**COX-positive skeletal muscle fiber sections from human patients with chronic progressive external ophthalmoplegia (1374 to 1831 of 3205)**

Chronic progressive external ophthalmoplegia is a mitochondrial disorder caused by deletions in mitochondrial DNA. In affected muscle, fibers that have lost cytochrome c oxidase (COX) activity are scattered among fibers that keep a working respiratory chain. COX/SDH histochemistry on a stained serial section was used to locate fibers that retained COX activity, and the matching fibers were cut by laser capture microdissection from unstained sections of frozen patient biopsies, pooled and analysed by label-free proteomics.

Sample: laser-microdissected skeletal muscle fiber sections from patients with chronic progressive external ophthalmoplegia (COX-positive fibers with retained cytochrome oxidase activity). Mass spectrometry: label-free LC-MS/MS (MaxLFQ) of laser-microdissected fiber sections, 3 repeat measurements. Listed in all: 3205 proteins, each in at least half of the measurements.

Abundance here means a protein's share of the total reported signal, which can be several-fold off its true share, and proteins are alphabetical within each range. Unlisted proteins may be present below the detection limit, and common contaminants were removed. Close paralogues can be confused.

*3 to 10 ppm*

| gene name | name |
| --- | --- |
| ABCB7 | Iron-sulfur clusters transporter ABCB7, mitochondrial |
| ABCF1 | ATP-binding cassette sub-family F member 1 |
| ABCF2 | ATP-binding cassette sub-family F member 2 |
| ACACB | Acetyl-CoA carboxylase 2 |
| ACAP2 | Arf-GAP with coiled-coil, ANK repeat and PH domain-containing protein 2 |
| ACOT13 | Acyl-coenzyme A thioesterase 13 |
| ACP1 | Low molecular weight phosphotyrosine protein phosphatase |
| ADIPOQ | Adiponectin |
| AGO3 | Protein argonaute-3 |
| AGPS | Alkyldihydroxyacetonephosphate synthase, peroxisomal |
| AHDC1 | Transcription factor Gibbin |
| AKAP13 | A-kinase anchor protein 13 |
| AKAP7 | A-kinase anchor protein 7 isoform gamma |
| AKAP9 | A-kinase anchor protein 9 |
| AKR7A2 | Aflatoxin B1 aldehyde reductase member 2 |
| ALAD | Delta-aminolevulinic acid dehydratase |
| ALDH18A1 | Delta-1-pyrroline-5-carboxylate synthase |
| ALDH1A3 | Retinaldehyde dehydrogenase 3 |
| ALDH7A1 | Alpha-aminoadipic semialdehyde dehydrogenase |
| AMBP | Protein AMBP |
| AMPD3 | AMP deaminase 3 |
| ANAPC2 | Anaphase-promoting complex subunit 2 |
| ANK2 | Ankyrin-2 |
| ANLN | Anillin |
| ANTXR1 | Anthrax toxin receptor 1 |
| APCDD1L | Protein APCDD1-like |
| APEX1 | DNA repair nuclease/redox regulator APEX1 |
| APOB | Apolipoprotein B-100 |
| APPL1 | DCC-interacting protein 13-alpha |
| ARAF | Serine/threonine-protein kinase A-Raf |
| ARAP1 | Arf-GAP with Rho-GAP domain, ANK repeat and PH domain-containing protein 1 |
| ARF4 | ADP-ribosylation factor 4 |
| ARFGEF2 | Brefeldin A-inhibited guanine nucleotide-exchange protein 2 |
| ARL6IP5 | PRA1 family protein 3 |
| ARMH3 | Armadillo-like helical domain-containing protein 3 |
| ASMTL | Probable bifunctional dTTP/UTP pyrophosphatase/methyltransferase protein |
| ASPN | Asporin |
| ATAD3A | ATPase family AAA domain-containing protein 3A |
| ATP1B1 | Sodium/potassium-transporting ATPase subunit beta-1 |
| ATP1B4 | Protein ATP1B4 |
| ATP6V1C1 | V-type proton ATPase subunit C 1 |
| ATP6V1E1 | V-type proton ATPase subunit E 1 |
| ATP7A | Copper-transporting ATPase 1 |
| ATXN2 | Ataxin 2 |
| AURKA | Aurora kinase A |
| BACC1 | BPTF-associated chromatin complex component 1 |
| BDH2 | Dehydrogenase/reductase SDR family member 6 |
| BEND3 | BEN domain-containing protein 3 |
| BMP2K | BMP-2-inducible protein kinase |
| BOLA2 | BolA-like protein 2 |
| BPIFA1 | BPI fold-containing family A member 1 |
| BPNT2 | Golgi-resident adenosine 3',5'-bisphosphate 3'-phosphatase |
| BTAF1 | TATA-binding protein-associated factor 172 |
| C4A | Complement C4-A |
| CAMK2A | Calcium/calmodulin-dependent protein kinase type II subunit alpha |
| CAMKK2 | Calcium/calmodulin-dependent protein kinase kinase 2 |
| CAST | Calpastatin |
| CAV2 | Caveolin-2 |
| CAVIN2 | Caveolae-associated protein 2 |
| CCDC91 | Coiled-coil domain-containing protein 91 |
| CCNB2 | G2/mitotic-specific cyclin-B2 |
| CCT5 | T-complex protein 1 subunit epsilon |
| CDC42 | Cell division control protein 42 homolog |
| CDCA3 | Cell division cycle-associated protein 3 |
| CDH11 | Cadherin-11 |
| CEFIP | Cardiac-enriched FHL2-interacting protein |
| CENPF | Centromere protein F |
| CENPV | Centromere protein V |
| CGAS | Cyclic GMP-AMP synthase |
| CHMP1B | Charged multivesicular body protein 1b |
| CHST7 | Carbohydrate sulfotransferase 7 |
| CIC | Protein capicua homolog |
| CLASP1 | CLIP-associating protein 1 |
| CLIP1 | CAP-Gly domain-containing linker protein 1 |
| CLNS1A | Methylosome subunit pICln |
| COA4 | Cytochrome c oxidase assembly factor 4 homolog, mitochondrial |
| COBL | Protein cordon-bleu |
| COG1 | Conserved oligomeric Golgi complex subunit 1 |
| COL5A3 | Collagen alpha-3(V) chain |
| COL7A1 | Collagen alpha-1(VII) chain |
| COPB2 | Coatomer subunit beta' |
| COPS2 | COP9 signalosome complex subunit 2 |
| COPS3 | COP9 signalosome complex subunit 3 |
| COPS4 | COP9 signalosome complex subunit 4 |
| COPS5 | COP9 signalosome complex subunit 5 |
| CP | Ceruloplasmin |
| CPNE3 | Copine-3 |
| CPT1A | Carnitine O-palmitoyltransferase 1, liver isoform |
| CSPG4 | Chondroitin sulfate proteoglycan 4 |
| CST1/CST4 | Cystatin-SN |
| CTSB | Cathepsin B |
| CUL3 | Cullin-3 |
| CUL4A | Cullin-4A |
| CUL7 | Cullin-7 |
| CYRIB | CYFIP-related Rac1 interactor B |
| DCAF1 | DDB1- and CUL4-associated factor 1 |
| DCTPP1 | dCTP pyrophosphatase 1 |
| DDOST | Dolichyl-diphosphooligosaccharide--protein glycosyltransferase 48 kDa subunit |
| DDT/DDTL | D-dopachrome decarboxylase |
| DDX17 | Probable ATP-dependent RNA helicase DDX17 |
| DDX6 | Probable ATP-dependent RNA helicase DDX6 |
| DDX60L | Probable ATP-dependent RNA helicase DDX60-like |
| DEK | Protein DEK |
| DHRS7C | Dehydrogenase/reductase SDR family member 7C |
| DLGAP5 | Disks large-associated protein 5 |
| DMAC1 | Distal membrane-arm assembly complex protein 1 |
| DNAJA2 | DnaJ homolog subfamily A member 2 |
| DNM2 | Dynamin-2 |
| DYNC1LI2 | Cytoplasmic dynein 1 light intermediate chain 2 |
| DYNC2H1 | Cytoplasmic dynein 2 heavy chain 1 |
| DYNLL1/DYNLL2 | Dynein light chain 1, cytoplasmic |
| ECPAS | Proteasome adapter and scaffold protein ECM29 |
| EEF1B2 | Elongation factor 1-beta |
| EFEMP1 | EGF-containing fibulin-like extracellular matrix protein 1 |
| EIF2AK4 | eIF-2-alpha kinase GCN2 |
| EIF3D | Eukaryotic translation initiation factor 3 subunit D |
| EIF3J | Eukaryotic translation initiation factor 3 subunit J |
| EIF3M | Eukaryotic translation initiation factor 3 subunit M |
| EIF4G2 | Eukaryotic translation initiation factor 4 gamma 2 |
| EIF4G3 | Eukaryotic translation initiation factor 4 gamma 3 |
| ELOB | Elongin-B |
| EML3 | Echinoderm microtubule-associated protein-like 3 |
| ENSA | Alpha-endosulfine |
| EPM2A | Laforin |
| EPM2AIP1 | EPM2A-interacting protein 1 |
| EPS8 | Epidermal growth factor receptor kinase substrate 8 |
| ERAP1 | Endoplasmic reticulum aminopeptidase 1 |
| ERMP1 | Endoplasmic reticulum metallopeptidase 1 |
| ESYT1 | Extended synaptotagmin-1 |
| EXOC3 | Exocyst complex component 3 |
| EXOSC2 | Exosome complex component RRP4 |
| EXT2 | Exostosin-2 |
| FAM110B | Protein FAM110B |
| FAM83H | Protein FAM83H |
| FARS2 | Phenylalanine--tRNA ligase, mitochondrial |
| FBLN5 | Fibulin-5 |
| FGD4 | FYVE, RhoGEF and PH domain-containing protein 4 |
| FLNB | Filamin-B |
| FLOT1 | Flotillin-1 |
| FN3K | Fructosamine-3-kinase |
| FNTA | Protein farnesyltransferase/geranylgeranyltransferase type-1 subunit alpha |
| FOXK1 | Forkhead box protein K1 |
| FRAS1 | Extracellular matrix organizing protein FRAS1 |
| FUT11 | GDP-fucose protein O-fucosyltransferase 4 |
| FUT8 | Alpha-(1,6)-fucosyltransferase |
| G3BP2 | Ras GTPase-activating protein-binding protein 2 |
| GABPA | GA-binding protein alpha chain |
| GAK | Cyclin-G-associated kinase |
| GALK1 | Galactokinase |
| GAMT | Guanidinoacetate N-methyltransferase |
| GAS2L1 | GAS2-like protein 1 |
| GATD1 | Glutamine amidotransferase-like class 1 domain-containing protein 1 |
| GGCT | Gamma-glutamylcyclotransferase |
| GLRX5 | Glutaredoxin-related protein 5, mitochondrial |
| GMEB1 | Glucocorticoid modulatory element-binding protein 1 |
| GNPDA1 | Glucosamine-6-phosphate deaminase 1 |
| GOLGA2 | Golgin subfamily A member 2 |
| GOLGA7 | Golgin subfamily A member 7 |
| GPC1 | Glypican-1 |
| GPS1 | COP9 signalosome complex subunit 1 |
| H1-5 | Histone H1.5 |
| H6PD | GDH/6PGL endoplasmic bifunctional protein |
| HACD1 | Very-long-chain (3R)-3-hydroxyacyl-CoA dehydratase 1 |
| HAUS4 | HAUS augmin-like complex subunit 4 |
| HAUS7 | HAUS augmin-like complex subunit 7 |
| HBG1/HBG2 | Hemoglobin subunit gamma-1 |
| HDHD2 | Haloacid dehalogenase-like hydrolase domain-containing protein 2 |
| HDHD3 | Haloacid dehalogenase-like hydrolase domain-containing protein 3 |
| HEATR1 | HEAT repeat-containing protein 1 |
| HEATR5A | HEAT repeat-containing protein 5A |
| HEXA | Beta-hexosaminidase subunit alpha |
| HGH1 | Protein HGH1 homolog |
| HIGD2A | HIG1 domain family member 2A, mitochondrial |
| HK2 | Hexokinase-2 |
| HNRNPL | Heterogeneous nuclear ribonucleoprotein L |
| HNRNPUL2 | Heterogeneous nuclear ribonucleoprotein U-like protein 2 |
| HOMER1 | Homer protein homolog 1 |
| HSPB8 | Heat shock protein beta-8 |
| HTT | Huntingtin |
| IBTK | Inhibitor of Bruton tyrosine kinase |
| IGF2BP3 | Insulin-like growth factor 2 mRNA-binding protein 3 |
| INTS10 | Integrator complex subunit 10 |
| INTS6 | Integrator complex subunit 6 |
| INTS7 | Integrator complex subunit 7 |
| INTS9 | Integrator complex subunit 9 |
| ITGB1 | Integrin beta-1 |
| ITPR3 | Inositol 1,4,5-trisphosphate-gated calcium channel ITPR3 |
| ITPRID2 | Protein ITPRID2 |
| KBTBD2 | Kelch repeat and BTB domain-containing protein 2 |
| KGD4 | Alpha-ketoglutarate dehydrogenase component 4 |
| KIF11 | Kinesin-like protein KIF11 |
| KIF1B | Kinesin-like protein KIF1B |
| KIF5B | Kinesin-1 heavy chain |
| KIFC1 | Kinesin-like protein KIFC1 |
| KLHDC3 | Kelch domain-containing protein 3 |
| KRI1 | Protein KRI1 homolog |
| LAMA4 | Laminin subunit alpha-4 |
| LAMB1 | Laminin subunit beta-1 |
| LARP4 | La-related protein 4 |
| LGALS7 | Galectin-7 |
| LRP8 | Low-density lipoprotein receptor-related protein 8 |
| LRRC39 | Leucine-rich repeat-containing protein 39 |
| LSG1 | Large subunit GTPase 1 homolog |
| LTF | Lactotransferrin |
| LTN1 | E3 ubiquitin-protein ligase listerin |
| LYPLA1 | Acyl-protein thioesterase 1 |
| LYRM7 | Complex III assembly factor LYRM7 |
| LZTS2 | Leucine zipper putative tumor suppressor 2 |
| MAP2K1 | Dual specificity mitogen-activated protein kinase kinase 1 |
| MAP2K6 | Dual specificity mitogen-activated protein kinase kinase 6 |
| MAP4K4 | Mitogen-activated protein kinase kinase kinase kinase 4 |
| MARF1 | Meiosis regulator and mRNA stability factor 1 |
| MBD4 | Methyl-CpG-binding domain protein 4 |
| MCEE | Methylmalonyl-CoA epimerase, mitochondrial |
| MCFD2 | Multiple coagulation factor deficiency protein 2 |
| MCM3AP | Germinal-center associated nuclear protein |
| MCRS1 | Microspherule protein 1 |
| MCUB | Calcium uniporter regulatory subunit MCUb, mitochondrial |
| MIX23 | Protein MIX23 |
| MKI67 | Proliferation marker protein Ki-67 |
| MORF4L2 | Mortality factor 4-like protein 2 |
| MPC1 | Mitochondrial pyruvate carrier 1 |
| MPST | 3-mercaptopyruvate sulfurtransferase |
| MRE11 | Double-strand break repair protein MRE11 |
| MRI1 | Methylthioribose-1-phosphate isomerase |
| MRPL20 | Large ribosomal subunit protein bL20m |
| MRPS26 | Small ribosomal subunit protein mS26 |
| MTAP | S-methyl-5'-thioadenosine phosphorylase |
| MXRA5 | Matrix-remodeling-associated protein 5 |
| MYO6 | Unconventional myosin-VI |
| MYOF | Myoferlin |
| NAPRT | Nicotinate phosphoribosyltransferase |
| NAT10 | RNA cytidine acetyltransferase |
| NCAPD2 | Condensin complex subunit 1 |
| NCAPG2 | Condensin-2 complex subunit G2 |
| NCCRP1 | F-box only protein 50 |
| NCK1 | SH2/SH3 adapter protein NCK1 |
| NCKAP1 | Nck-associated protein 1 |
| NCOA5 | Nuclear receptor coactivator 5 |
| NDUFB6 | NADH dehydrogenase [ubiquinone] 1 beta subcomplex subunit 6 |
| NDUFS7 | NADH dehydrogenase [ubiquinone] iron-sulfur protein 7, mitochondrial |
| NECTIN2 | Nectin-2 |
| NES | Nestin |
| NEXN | Nexilin |
| NHLRC2 | NHL repeat-containing protein 2 |
| NIBAN1 | Protein Niban 1 |
| NIPSNAP3A | Protein NipSnap homolog 3A |
| NIT2 | Omega-amidase NIT2 |
| NKRF | NF-kappa-B-repressing factor |
| NSMCE4A | Non-structural maintenance of chromosomes element 4 homolog A |
| NT5E | 5'-nucleotidase |
| NUBPL | Iron-sulfur cluster transfer protein NUBPL |
| NUDT16 | U8 snoRNA-decapping enzyme |
| NUDT21 | Cleavage and polyadenylation specificity factor subunit 5 |
| NUMB | Protein numb homolog |
| NUP50 | Nuclear pore complex protein Nup50 |
| NVL | Nuclear valosin-containing protein-like |
| OCIAD1 | OCIA domain-containing protein 1 |
| ODF2 | Outer dense fiber protein 2 |
| OTUD4 | OTU domain-containing protein 4 |
| OXCT1 | Succinyl-CoA:3-ketoacid coenzyme A transferase 1, mitochondrial |
| PA2G4 | Proliferation-associated protein 2G4 |
| PAFAH1B2 | Platelet-activating factor acetylhydrolase IB subunit alpha2 |
| PAK1 | Serine/threonine-protein kinase PAK 1 |
| PALM2AKAP2 | PALM2-AKAP2 fusion protein |
| PAPOLA | Poly(A) polymerase alpha |
| PARP10 | Protein mono-ADP-ribosyltransferase PARP10 |
| PARVB | Beta-parvin |
| PATL1 | Protein PAT1 homolog 1 |
| PCBD1 | Pterin-4-alpha-carbinolamine dehydratase |
| PCBD2 | Pterin-4-alpha-carbinolamine dehydratase 2 |
| PCNT | Pericentrin |
| PDCD11 | Protein RRP5 homolog |
| PDCD6 | Programmed cell death protein 6 |
| PDGFC | Platelet-derived growth factor C |
| PDIA6 | Protein disulfide-isomerase A6 |
| PDPK1/PDPK2P | 3-phosphoinositide-dependent protein kinase 1 |
| PDS5B | Sister chromatid cohesion protein PDS5 homolog B |
| PEA15 | Astrocytic phosphoprotein PEA-15 |
| PELO | Protein pelota homolog |
| PFDN1 | Prefoldin subunit 1 |
| PFDN6 | Prefoldin subunit 6 |
| PFKFB2 | 6-phosphofructo-2-kinase/fructose-2,6-bisphosphatase 2 |
| PFKFB3 | 6-phosphofructo-2-kinase/fructose-2,6-bisphosphatase 3 |
| PHGDH | D-3-phosphoglycerate dehydrogenase |
| PHIP | PH-interacting protein |
| PIK3C3 | Phosphatidylinositol 3-kinase catalytic subunit type 3 |
| PIP4K2B | Phosphatidylinositol 5-phosphate 4-kinase type-2 beta |
| PITPNM1 | Membrane-associated phosphatidylinositol transfer protein 1 |
| PKN1 | Serine/threonine-protein kinase N1 |
| PLCB4 | 1-phosphatidylinositol 4,5-bisphosphate phosphodiesterase beta-4 |
| PLCG1 | 1-phosphatidylinositol 4,5-bisphosphate phosphodiesterase gamma-1 |
| PLEKHM2 | Pleckstrin homology domain-containing family M member 2 |
| PLG | Plasminogen |
| PLOD1 | Procollagen-lysine,2-oxoglutarate 5-dioxygenase 1 |
| PLXNA1 | Plexin-A1 |
| PMPCA | Mitochondrial-processing peptidase subunit alpha |
| PNPLA2 | Patatin-like phospholipase domain-containing protein 2 |
| POGLUT2 | Protein O-glucosyltransferase 2 |
| POP5 | Ribonuclease P/MRP protein subunit POP5 |
| POR | NADPH--cytochrome P450 reductase |
| PORCN | Protein-serine O-palmitoleoyltransferase porcupine |
| POSTN | Periostin |
| PPFIA1 | Liprin-alpha-1 |
| PPM1F | Protein phosphatase 1F |
| PPP3CA | Protein phosphatase 3 catalytic subunit alpha |
| PPP4R3B | Serine/threonine-protein phosphatase 4 regulatory subunit 3B |
| PPP5C | Serine/threonine-protein phosphatase 5 |
| PRAF2 | PRA1 family protein 2 |
| PRKAA2 | 5'-AMP-activated protein kinase catalytic subunit alpha-2 |
| PRMT5 | Protein arginine N-methyltransferase 5 |
| PROB1 | Proline-rich basic protein 1 |
| PRPF19 | Pre-mRNA-processing factor 19 |
| PRR33 | Proline-rich protein 33 |
| PSMC2 | 26S proteasome regulatory subunit 7 |
| PSMC3 | 26S proteasome regulatory subunit 6A |
| PSMD10 | 26S proteasome non-ATPase regulatory subunit 10 |
| PSMD3 | 26S proteasome non-ATPase regulatory subunit 3 |
| PSME2 | Proteasome activator complex subunit 2 |
| PSMG2 | Proteasome assembly chaperone 2 |
| PSMG3 | Proteasome assembly chaperone 3 |
| PTGIS | Prostacyclin synthase |
| PTPMT1 | Phosphatidylglycerophosphatase and protein-tyrosine phosphatase 1 |
| PTPN12 | Tyrosine-protein phosphatase non-receptor type 12 |
| RAB1A | Ras-related protein Rab-1A |
| RAB21 | Ras-related protein Rab-21 |
| RAB5B | Ras-related protein Rab-5B |
| RANBP2 | E3 SUMO-protein ligase RanBP2 |
| RASA4/RASA4B | Ras GTPase-activating protein 4 |
| REEP4 | Receptor expression-enhancing protein 4 |
| RETSAT | All-trans-retinol 13,14-reductase |
| RIGI | Antiviral innate immune response receptor RIG-I |
| RIPK2 | Receptor-interacting serine/threonine-protein kinase 2 |
| RMDN1 | Regulator of microtubule dynamics protein 1 |
| RMND5A | E3 ubiquitin-protein transferase RMND5A |
| RPL10L | Ribosomal protein uL16-like |
| RPL24 | Large ribosomal subunit protein eL24 |
| RPL31 | Large ribosomal subunit protein eL31 |
| RPL36AL/RPL36A | Ribosomal protein eL42-like |
| RPL5 | Large ribosomal subunit protein uL18 |
| RPL8 | Large ribosomal subunit protein uL2 |
| RPS11 | Small ribosomal subunit protein uS17 |
| RPS12 | Small ribosomal subunit protein eS12 |
| RPS14 | Small ribosomal subunit protein uS11 |
| RPS21 | Small ribosomal subunit protein eS21 |
| RPS27L | Ribosomal protein eS27-like |
| RPS28 | Small ribosomal subunit protein eS28 |
| RPS6 | Small ribosomal subunit protein eS6 |
| RRAS | Ras-related protein R-Ras |
| RRP9 | U3 small nucleolar RNA-interacting protein 2 |
| S100A10 | Protein S100-A10 |
| S100A12 | Protein S100-A12 |
| S100B | Protein S100-B |
| SACS | Sacsin |
| SAMD1 | Sterile alpha motif domain-containing protein 1 |
| SBNO1 | Protein strawberry notch homolog 1 |
| SCAF11 | Protein SCAF11 |
| SEC16A | Protein transport protein Sec16A |
| SELENOW | Selenoprotein W |
| SEMA7A | Semaphorin-7A |
| SERBP1 | SERPINE1 mRNA-binding protein 1 |
| SERPINC1 | Antithrombin-III |
| SERPINE1 | Plasminogen activator inhibitor 1 |
| SETD7 | Histone-lysine N-methyltransferase SETD7 |
| SFSWAP | Splicing factor, suppressor of white-apricot homolog |
| SFXN3 | Sideroflexin-3 |
| SHKBP1 | SH3KBP1-binding protein 1 |
| SIL1 | Nucleotide exchange factor SIL1 |
| SIPA1 | Signal-induced proliferation-associated protein 1 |
| SIRT5 | NAD-dependent protein deacylase sirtuin-5, mitochondrial |
| SLC16A1 | Monocarboxylate transporter 1 |
| SLC3A2 | Amino acid transporter heavy chain SLC3A2 |
| SLX4 | Structure-specific endonuclease subunit SLX4 |
| SMDT1 | Essential MCU regulator, mitochondrial |
| SNTB2 | Beta-2-syntrophin |
| SRGAP1 | SLIT-ROBO Rho GTPase-activating protein 1 |
| SRGAP2/SRGAP2B/SRGAP2C | SLIT-ROBO Rho GTPase-activating protein 2 |
| SRP72 | Signal recognition particle subunit SRP72 |
| SSBP1 | Single-stranded DNA-binding protein, mitochondrial |
| SSRP1 | FACT complex subunit SSRP1 |
| STARD7 | StAR-related lipid transfer protein 7, mitochondrial |
| STOML2 | Stomatin-like protein 2, mitochondrial |
| STRN | Striatin |
| STRN4 | Striatin-4 |
| SUN2 | SUN domain-containing protein 2 |
| SUOX | Sulfite oxidase, mitochondrial |
| SUPT5H | Transcription elongation factor SPT5 |
| SWAP70 | Switch-associated protein 70 |
| SYVN1 | E3 ubiquitin-protein ligase synoviolin |
| TBC1D1 | TBC1 domain family member 1 |
| TBCA | Tubulin-specific chaperone A |
| TBCB | Tubulin-folding cofactor B |
| TBCE | Tubulin-specific chaperone E |
| TCAF1 | TRPM8 channel-associated factor 1 |
| TCAF2 | TRPM8 channel-associated factor 2 |
| TCEA3 | Transcription elongation factor A protein 3 |
| TCF20 | Transcription factor 20 |
| TCP1 | T-complex protein 1 subunit alpha |
| TDRD7 | Tudor domain-containing protein 7 |
| TFEB | Transcription factor EB |
| TFRC | Transferrin receptor protein 1 |
| TGFBI | Transforming growth factor-beta-induced protein ig-h3 |
| THAP4 | Peroxynitrite isomerase THAP4 |
| THTPA | Thiamine-triphosphatase |
| TIMM13 | Mitochondrial import inner membrane translocase subunit Tim13 |
| TKT | Transketolase |
| TLCD3A | TLC domain-containing protein 3A |
| TMEM192 | Transmembrane protein 192 |
| TMTC3 | Protein O-mannosyl-transferase TMTC3 |
| TMX4 | Thioredoxin-related transmembrane protein 4 |
| TNRC6B | Trinucleotide repeat-containing gene 6B protein |
| TNXB | Tenascin-X |
| TOM1 | Target of Myb1 membrane trafficking protein |
| TPR | Nucleoprotein TPR |
| TPRKB | EKC/KEOPS complex subunit TPRKB |
| TRADD | Tumor necrosis factor receptor type 1-associated DEATH domain protein |
| TRAP1 | Heat shock protein 75 kDa, mitochondrial |
| TRAPPC8 | Trafficking protein particle complex subunit 8 |
| TRIM54 | Tripartite motif-containing protein 54 |
| TRIM7 | E3 ubiquitin-protein ligase TRIM7 |
| TRIO | Triple functional domain protein |
| TRIOBP | TRIO and F-actin-binding protein |
| TRIP6 | Thyroid receptor-interacting protein 6 |
| TRMT10C | tRNA methyltransferase 10 homolog C |
| TUBGCP2 | Gamma-tubulin complex component 2 |
| TXLNA | Alpha-taxilin |
| TXNL1 | Thioredoxin-like protein 1 |
| U2SURP | U2 snRNP-associated SURP motif-containing protein |
| UACA | Uveal autoantigen with coiled-coil domains and ankyrin repeats |
| UBA3 | NEDD8-activating enzyme E1 catalytic subunit |
| UBAP2L | Ubiquitin-associated protein 2-like |
| UBE2O | (E3-independent) E2 ubiquitin-conjugating enzyme |
| UBE3A | Ubiquitin-protein ligase E3A |
| UBE4A | Ubiquitin conjugation factor E4 A |
| UBFD1 | Ubiquitin domain-containing protein UBFD1 |
| UBR2 | E3 ubiquitin-protein ligase UBR2 |
| UBR3 | E3 ubiquitin-protein ligase UBR3 |
| USE1 | Vesicle transport protein USE1 |
| USP10 | Ubiquitin carboxyl-terminal hydrolase 10 |
| USP36 | Ubiquitin carboxyl-terminal hydrolase 36 |
| UTP18 | U3 small nucleolar RNA-associated protein 18 homolog |
| VCAN | Versican core protein |
| VKORC1L1 | Vitamin K epoxide reductase complex subunit 1-like protein 1 |
| VPS13C | Intermembrane lipid transfer protein VPS13C |
| VPS16 | Vacuolar protein sorting-associated protein 16 homolog |
| VPS35 | Vacuolar protein sorting-associated protein 35 |
| VPS36 | Vacuolar protein-sorting-associated protein 36 |
| VPS52 | Vacuolar protein sorting-associated protein 52 homolog |
| VWA8 | von Willebrand factor A domain-containing protein 8 |
| WBP1L | WW domain binding protein 1-like |
| WDR37 | WD repeat-containing protein 37 |
| WDR7 | WD repeat-containing protein 7 |
| WDR81 | WD repeat-containing protein 81 |
| WIPI2 | WD repeat domain phosphoinositide-interacting protein 2 |
| XIRP2 | Xin actin-binding repeat-containing protein 2 |
| YWHAH | 14-3-3 protein eta |
| ZBTB33 | Transcriptional regulator Kaiso |
| ZFHX4 | Zinc finger homeobox protein 4 |